== dpy-11 DumPY: shorter than wild-type, Caenorhabditis elegans ==

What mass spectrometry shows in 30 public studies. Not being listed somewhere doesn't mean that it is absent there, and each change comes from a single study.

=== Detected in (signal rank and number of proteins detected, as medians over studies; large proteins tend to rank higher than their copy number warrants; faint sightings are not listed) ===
- L4 larva | #300 of 1700 (1 study)
- larva | #430 of 3300 (1 study)
- dauer larva | #440 of 3100 (1 study)
- adult worm | #410 of 2100 (1 study)
- whole body | #820 of 5100 (5 studies, 560 to 1200)
- young adult | #730 of 3000 (4 studies, 570 to 1100)
- whole animal | #880 of 4300 (5 studies, 220 to 2100)
- whole organism | #1000 of 4500 (5 studies, 420 to 1800)
- gonad | #1100 of 2500 (1 study)
- embryo | #980 of 1900 (1 study)
- whole worm | #860 of 1400 (1 study)
- intestine | #1200 of 2100 (1 study)

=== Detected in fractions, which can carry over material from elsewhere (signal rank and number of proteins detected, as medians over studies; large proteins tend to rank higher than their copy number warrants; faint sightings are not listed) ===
- whole animal, polysomes | #350 of 2900 (1 study)
- whole animal, insoluble fraction | #710 of 3900 (1 study)

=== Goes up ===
- single whole aged Caenorhabditis elegans worms; mobility class C vs mobility class B: 1.6× (n=10)
- insoluble fraction of lysate from non-synchronized hsp-17 deletion Caenorhabditis elegans heated at 37 °C; added Hsp16.2 vs no added chaperone: 1.6× (n=4)
- insoluble fraction of lysate from non-synchronized hsp-17 deletion Caenorhabditis elegans heated at 37 °C; added Sip1 vs no added chaperone: 2.6× (n=4)

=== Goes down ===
- single whole adult Caenorhabditis elegans worms; adult day 10 vs adult day 1: 1.6× (n=10)
- whole L1 larvae of Caenorhabditis elegans (wild type N2); UV-B (60 mJ/cm2, 6 h) vs mock treatment: 2.4× (n=5)
- whole L1 larvae of Caenorhabditis elegans lin-52(n771) mutants; UV-B (60 mJ/cm2, 6 h) vs mock treatment: 2.8× (n=5)
- soluble fraction of lysate from non-synchronized hsp-17 deletion Caenorhabditis elegans heated at 37 °C; added Sip1 vs no added chaperone: 1.7× (n=4)
- whole day-5 adult Caenorhabditis elegans (smg-1 background strain PD8120) grown at 25°C; D76N β2-microglobulin expression vs control strain: quantified only in Control (n=3)
- 1-day-old adult Caenorhabditis elegans sek-1 mutant worms; cisplatin (300 ug/ml, 6 h) vs untreated, in sek-1 mutants: 1.4× (n=4)

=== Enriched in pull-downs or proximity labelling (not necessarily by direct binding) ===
- streptavidin pull-downs from whole-worm lysates of Caenorhabditis elegans; SUTU-7::TurboID pull-down vs rab-3 promoter TurboID control pull-down: 9.2× (n=3)
- streptavidin pull-downs of biotinylated proteins from whole L4/young adult Caenorhabditis elegans MP3 strain; SUTU-7::TurboID pull-down vs SEC-61.B TurboID control: 2.1× (n=3)